== AK7 (Adenylate kinase 7), Homo sapiens ==

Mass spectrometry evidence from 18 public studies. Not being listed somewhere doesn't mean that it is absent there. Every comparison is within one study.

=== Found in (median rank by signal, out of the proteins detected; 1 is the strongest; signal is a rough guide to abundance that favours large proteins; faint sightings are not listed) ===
- thyroid  #47 of 2200 (1 study)
- sperm  #870 of 3300 (8 studies, middle half 720 to 1000)
- nasal epithelium ALI culture  #1100 of 4300 (1 study)
- nasal epithelium ALI culture (Homo sapiens with Severe acute respiratory syndrome coronavirus 2)  #1100 of 4300 (1 study)
- bronchial epithelial cells  #1000 of 3700 (1 study)
- bronchoalveolar lavage fluid  #1400 of 4600 (1 study)
- small airway  #1400 of 2600 (1 study)
- honeycomb cyst airway  #2100 of 3500 (1 study)
- testis  #3600 of 5700 (1 study)

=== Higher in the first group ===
- day 3 vs day 0 of neuronal induction, 2D culture — human ReNcell neural stem cells differentiated into neurons — 2.8-fold (n=2)
- day 8 vs day 0 of neuronal induction, 2D culture — human ReNcell neural stem cells differentiated into neurons — 3-fold (n=2)
- day 3 vs day 0 of neuronal induction, 3D culture — human ReNcell neural stem cells differentiated into neurons — 2.7-fold (n=2)
- day 8 vs day 0 of neuronal induction, 3D culture — human ReNcell neural stem cells differentiated into neurons — 2.8-fold (n=2)
- day 18 vs day 0 of neuronal induction, 3D culture — human ReNcell neural stem cells differentiated into neurons — 2.3-fold (n=2)

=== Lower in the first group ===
- STIL vs FOXJ1-negative epithelium — laser-microdissected epithelial cells from human fallopian tube lesions and high-grade serous carcinoma — 2.9-fold (n=8)
- day 1 vs day 0 of neuronal differentiation — H9 human embryonic stem cells differentiating into induced neurons by NGN2 induction — 3-fold (n=2)
- day 2 vs day 0 of neuronal differentiation — H9 human embryonic stem cells differentiating into induced neurons by NGN2 induction — 2.6-fold (n=2)
- day 4 vs day 0 of neuronal differentiation — H9 human embryonic stem cells differentiating into induced neurons by NGN2 induction — 5.1-fold (n=2)
- day 6 vs day 0 of neuronal differentiation — H9 human embryonic stem cells differentiating into induced neurons by NGN2 induction — 4.6-fold (n=2); this study has 3 more such comparisons
- large cell carcinoma vs adenocarcinoma — early-stage non-small cell lung cancer tumours — 1.4-fold (n=22)

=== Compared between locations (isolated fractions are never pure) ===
- FOXJ1-positive vs FOXJ1-negative epithelium — laser-microdissected epithelial cells from human fallopian tube lesions and high-grade serous carcinoma — 3-fold higher (n=25)